## syf-3, Pre-mRNA-splicing factor Syf1/CRNKL1-like C-terminal HAT-repeats domain-containing protein, Caenorhabditis elegans [A9D4S6]

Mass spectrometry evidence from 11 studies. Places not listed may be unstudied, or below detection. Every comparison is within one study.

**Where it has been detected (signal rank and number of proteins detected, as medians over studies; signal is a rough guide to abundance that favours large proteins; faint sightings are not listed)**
- gonad | #940 of 2500 (1 study)
- embryo | #1000 of 1900 (1 study)
- whole animal | #2000 of 5000 (3 studies, 1800 to 3000)
- whole organism | #2200 of 4300 (4 studies, 2100 to 2500)

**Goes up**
- insoluble protein aggregates from Caenorhabditis elegans | day 6 vs day 0, wild type | 3.3× (n=3)

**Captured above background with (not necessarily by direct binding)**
- anti-GFP nanobody pull-downs from embryo extracts of C. elegans expressing GFP-3xFLAG-CMTR-1 | GFP-CMTR-1 pull-down vs control beads | quantified only in GFP-CMTR-1 IP (n=4)

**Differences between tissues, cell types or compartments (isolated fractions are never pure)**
- Caenorhabditis elegans | gonad vs intestine, single-worm tissue | quantified only in gonad, 1 worm (n=6)
- Caenorhabditis elegans | gonad vs intestine, tissue pooled from five worms | 7× higher (n=4)